== A0A287TCL5 (Peptidyl-prolyl cis-trans isomerase) in Hordeum vulgare ==

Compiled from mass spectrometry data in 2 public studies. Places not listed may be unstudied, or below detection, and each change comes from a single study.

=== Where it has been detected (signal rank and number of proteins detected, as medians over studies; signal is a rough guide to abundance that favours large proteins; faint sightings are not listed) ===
- root	#33 of 1900 (1 study)
- shoot	#58 of 1800 (1 study)
- root tip	#180 of 3900 (1 study)

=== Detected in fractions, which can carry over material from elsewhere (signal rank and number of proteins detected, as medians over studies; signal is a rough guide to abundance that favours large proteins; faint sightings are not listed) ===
- root tip, chromosome-depleted fraction	#290 of 4200 (1 study)
- root tip, chromosomes	#380 of 3400 (1 study)